**Gallus gallus SURF6, SURF6 domain-containing protein**

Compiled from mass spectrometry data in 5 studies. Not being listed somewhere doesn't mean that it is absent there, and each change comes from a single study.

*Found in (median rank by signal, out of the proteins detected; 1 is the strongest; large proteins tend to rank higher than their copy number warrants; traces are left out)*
midbrain | #1600 of 5800 (1 study)
bursa of Fabricius (Gallus gallus with Reticuloendotheliosis virus) | #1600 of 5600 (1 study)
DT40 cells | #2200 of 5100 (2 studies, 1600 to 2700)

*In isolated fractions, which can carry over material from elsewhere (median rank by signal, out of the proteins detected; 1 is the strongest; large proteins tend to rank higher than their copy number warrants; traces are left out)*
DT40 cells, chromatin | #1000 of 4200 (1 study)

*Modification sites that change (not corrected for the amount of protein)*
S89 phosphorylation (A0A1D5PPM7): cold storage at 16 °C for 1 day vs fresh, in chicken embryos (blastoderm): 1.7x lower (n=3)
S89 phosphorylation (A0A1D5PPM7): diapause (cold storage at 16 °C for about a week) vs fresh, in chicken embryos (blastoderm): 2.3x lower (n=3)
S89 phosphorylation (A0A1D5PPM7): 4 h incubation at 37.8 °C vs diapause, in chicken embryos (blastoderm): 2.3x higher (n=3)